**3D-(3,5/4)-Trihydroxycyclohexane-1,2-dione**

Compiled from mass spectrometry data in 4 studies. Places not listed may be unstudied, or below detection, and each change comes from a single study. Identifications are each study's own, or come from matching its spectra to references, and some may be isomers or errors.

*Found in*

* blood plasma (Homo sapiens) — 1 study
* red blood cells (Mus musculus) — 1 study
* blood plasma (Mus musculus) — 1 study
* feces (Mus musculus) — 1 study
* brain (Mus musculus) — 1 study
* lung (Mus musculus) — 1 study
* bone marrow-derived macrophages (Mus musculus) — 1 study
* feces (microbial community with Mus musculus) — 1 study

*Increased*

* 8 Gy irradiation vs not irradiated, both after iron dextran infusion — stool of mice — 1.7x (n=5)
* 11 Gy irradiation vs not irradiated, both after iron dextran infusion — stool of mice — 4x (n=5)